Title: ATP5PO (ATP synthase peripheral stalk subunit OSCP, mitochondrial), Bos taurus

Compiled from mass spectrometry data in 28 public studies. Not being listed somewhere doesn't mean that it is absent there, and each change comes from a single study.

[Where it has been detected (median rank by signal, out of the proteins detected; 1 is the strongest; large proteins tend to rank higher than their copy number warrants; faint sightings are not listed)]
* sperm — rank 110 of 1700 (3 studies, 98 to 120)
* kidney — rank 240 of 5200 (1 study)
* myoblasts — rank 290 of 4800 (1 study)
* longissimus thoracis muscle — rank 130 of 600 (1 study)
* cumulus cells — rank 270 of 2100 (1 study)
* 4-6 cell embryo — rank 260 of 1600 (1 study)
* embryo — rank 270 of 1700 (1 study)
* anterior pituitary — rank 410 of 3800 (1 study)
* cerebral cortex — rank 260 of 1200 (1 study)
* 8-12 cell embryo — rank 310 of 1600 (1 study)
* endometrial epithelial cells — rank 340 of 1700 (1 study)
* peripheral blood lymphocytes — rank 420 of 1900 (1 study)
* blastocyst — rank 470 of 2200 (2 studies, 340 to 600)
* milk somatic cells — rank 400 of 1500 (1 study)
* skeletal muscle — rank 340 of 940 (1 study)
* rumen epithelium — rank 610 of 3000 (1 study)
* granulosa cells — rank 780 of 4100 (1 study)
* arcuate nucleus — rank 890 of 4300 (1 study)
* oocytes — rank 410 of 700 (2 studies, 350 to 460)
* MDBK cells — rank 950 of 3100 (1 study)
* MDBK cells (Bos taurus with Caprine alphaherpesvirus 1) — rank 990 of 3100 (1 study)
* testis — rank 1400 of 4400 (1 study)
* corpus luteum — rank 960 of 1700 (1 study)

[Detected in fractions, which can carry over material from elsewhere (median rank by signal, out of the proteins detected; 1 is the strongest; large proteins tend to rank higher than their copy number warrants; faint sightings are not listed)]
* heart, mitochondria — rank 14 of 3500 (1 study)
* retinal rod outer segment discs, membranes — rank 38 of 380 (1 study)
* rod outer segments, membranes — rank 240 of 2900 (1 study)
* lens cortex, insoluble fraction — rank 370 of 1200 (1 study)

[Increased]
* primary bovine myoblast lines derived from skeletal muscle and expanded in culture; conventional differentiation medium vs undifferentiated myoblasts in myoblast medium: 1.5× (n=2)